## Mus musculus Clgn (Calmegin)

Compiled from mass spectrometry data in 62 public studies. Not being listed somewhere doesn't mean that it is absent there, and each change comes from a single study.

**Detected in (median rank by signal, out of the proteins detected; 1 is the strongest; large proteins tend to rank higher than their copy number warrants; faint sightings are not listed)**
- round spermatids  rank 42 of 6100 (2 studies, 32 to 51)
- testis  rank 130 of 4800 (10 studies, middle half 100 to 240)
- dorsal root ganglion  rank 1300 of 7900 (3 studies, 880 to 1400)
- spermatocytes  rank 1300 of 7000 (1 study)
- reticulocytes  rank 1000 of 2700 (1 study)
- cytotoxic T cells  rank 2300 of 6800 (2 studies, 2300 to 2400)
- olfactory bulb  rank 2300 of 4800 (2 studies, 1800 to 2800)
- striatum  rank 3300 of 8300 (2 studies, 2100 to 4600)
- cortical neurons  rank 3300 of 7000 (2 studies, 2600 to 4000)
- embryonic stem cells  rank 3000 of 5400 (10 studies, middle half 2700 to 3400)
- MIN6 cells  rank 3800 of 8300 (1 study)
- forebrain  rank 3800 of 7600 (1 study)
- brain  rank 3800 of 7800 (7 studies, 2800 to 5600)
- spinal cord  rank 3200 of 5300 (2 studies, 2200 to 4100)
- cerebellum  rank 3400 of 6000 (1 study)
- γδT17 cells  rank 3500 of 6100 (1 study)
- pluripotent stem cells  rank 3800 of 7000 (1 study)
- thalamus  rank 4500 of 8800 (1 study)
- pancreatic islets  rank 3900 of 5900 (1 study)
- forearm bone  rank 4100 of 6400 (1 study)
- pelvis  rank 4200 of 6100 (1 study)
- hippocampus  rank 4800 of 7200 (2 studies, 4400 to 5100)
- primary neurons  rank 5800 of 9200 (1 study)
- cerebral cortex  rank 5700 of 8600 (1 study)
- kidney  rank 7300 of 11000 (1 study)

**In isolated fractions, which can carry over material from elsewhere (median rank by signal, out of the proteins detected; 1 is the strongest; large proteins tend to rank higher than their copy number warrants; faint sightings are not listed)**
- testis, 80S ribosomes  rank 180 of 1400 (1 study)
- pluripotent stem cells, chromatin  rank 1500 of 5600 (1 study)
- striatum, synaptosomes  rank 1900 of 7800 (1 study)

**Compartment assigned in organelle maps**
- endoplasmic reticulum and golgi apparatus  E14TG2a cells

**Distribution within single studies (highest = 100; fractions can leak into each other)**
- brain 100, kidney 22, liver 21
- dorsal root ganglion 100, dorsal spinal cord 26, sciatic nerve 8
- olfactory bulb 100, cerebellum 22

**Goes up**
- sorted CD45-intermediate B220-intermediate IgM-negative pro- and pre-B cell precursors from bone marrow of mice | leukemia with heterozygous mutant IL7R vs control pro/pre-B cells | quantified only in IL7R het leukemia (n=3)
- sorted CD45-intermediate B220-intermediate IgM-negative pro- and pre-B cell precursors from bone marrow of mice | leukemia with homozygous mutant IL7R vs control pro/pre-B cells | quantified only in IL7R hom leukemia (n=3)
- mouse E14Tg2a embryonic stem cells | CHIR99021 only (PD0325901 withdrawn) for 3 days vs 2iL | 2.1x (n=3)
- sorted male germ cells from mouse testis | zygotene vs leptotene spermatocytes | 1.6x (n=3)
- sorted male germ cells from mouse testis | early pachytene vs zygotene spermatocytes | 2.6x (n=3)

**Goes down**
- mouse embryonic stem cells (E14TG2a) differentiated towards epiblast-like cells | 48 h of epiblast-like cell induction vs untreated | 2.2x (n=4)
- 46C mouse embryonic stem cells | 2i + LIF medium vs serum + LIF medium | 1.6x (n=2)
- cranial motor neurons induced from mouse embryonic stem cells | cyclopiazonic acid (36 h) vs untreated | 1.4x (n=2)
- mouse embryonic stem cell-derived gastruloids | 72 h vs 0 h | quantified only in 0 h (n=3)
- mouse embryonic stem cell-derived gastruloids | 96 h vs 0 h | quantified only in 0 h (n=3)
- mouse embryonic stem cell-derived gastruloids | 120 h vs 0 h | quantified only in 0 h (n=3)
- sciatic nerve of 4-week-old male mice | spared nerve injury vs sham surgery, 14 days after | 1.7x (n=6)
- testis of six-week-old male C57 mice | NHWD870 (4 mg/kg, 3 weeks) vs untreated | 1.8x (n=3)

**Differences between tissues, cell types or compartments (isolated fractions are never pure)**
- Mus musculus | dorsal spinal cord vs dorsal root ganglia | 3.5x lower (n=6)
- Mus musculus | kidney vs brain | 4.6x lower (n=2)
- Mus musculus | liver vs brain | 4.8x lower (n=2)

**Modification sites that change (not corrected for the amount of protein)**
- S592 phosphorylation (P52194): mouse embryonic stem cells (E14TG2a) differentiated towards epiblast-like cells | 72 h of epiblast-like cell induction vs untreated | 2.7x lower (n=4)